**Small molecules identified in a fish-based zoo animal diet**

A fish-based prepared diet for zoo animals was extracted with ethanol and profiled by reverse-phase LC-MS/MS in positive ion mode. Such diets are formulated feeds that may include plant ingredients and preservatives as well as fish. Compounds were named by matching fragment spectra to libraries.

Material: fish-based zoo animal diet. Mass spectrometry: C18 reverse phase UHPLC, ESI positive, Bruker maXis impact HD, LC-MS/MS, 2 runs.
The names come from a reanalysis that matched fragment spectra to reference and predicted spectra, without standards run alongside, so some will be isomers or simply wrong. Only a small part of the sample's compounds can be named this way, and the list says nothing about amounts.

Dicoumaroylspermidine: seen in 2 of 2 runs; Diferuloylputrescine: seen in 2 of 2 runs; Glu-Tyr: seen in 2 of 2 runs; Guanine: seen in 2 of 2 runs; Phenylalanine: seen in 2 of 2 runs; Riboflavin: seen in 2 of 2 runs; Tryptophan: seen in 2 of 2 runs; Histidine: seen in 1 of 2 runs; Loliolide: seen in 1 of 2 runs; Lumichrome: seen in 1 of 2 runs; Tyrosine: seen in 1 of 2 runs.

Hydroxycinnamoyl polyamines such as dicoumaroylspermidine and diferuloylputrescine are plant products, suggesting grain or other plant components in the feed. Guanine is abundant in fish skin and scales, and loliolide is a common breakdown product of plant and algal carotenoids.